## GLYMA_04G045000 – Adenine phosphoribosyltransferase, Glycine max

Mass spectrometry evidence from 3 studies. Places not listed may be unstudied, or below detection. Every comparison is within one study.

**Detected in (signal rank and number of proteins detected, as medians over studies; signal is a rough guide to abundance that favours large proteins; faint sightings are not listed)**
• leaf [no. 310 of 1300 (2 studies, 240 to 380)]
• leaf (Glycine max with Tetranychus urticae) [no. 540 of 840 (1 study)]
• radicle [no. 1200 of 3100 (1 study)]

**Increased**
• leaves of soybean plants (Glycine max); Tetranychus urticae infestation (21 days) vs not infested: 1.8-fold (n=3)